Title: VC_A0638 (Transporter, AcrB/D/F family), Vibrio cholerae [Q9KLV3]

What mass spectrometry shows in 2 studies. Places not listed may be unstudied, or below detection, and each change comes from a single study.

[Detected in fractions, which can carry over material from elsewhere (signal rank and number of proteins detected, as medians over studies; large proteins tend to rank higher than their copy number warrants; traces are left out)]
cultured cells, membranes [#440 of 1700 (1 study)]

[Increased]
Vibrio cholerae cells | rpoN knockout vs wild type | 2.1-fold (n=4)
Vibrio cholerae cells | luxO knockout vs wild type | 1.6-fold (n=4)

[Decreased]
Vibrio cholerae cells | luxO and hapR double knockout vs luxO knockout | 1.7-fold (n=4)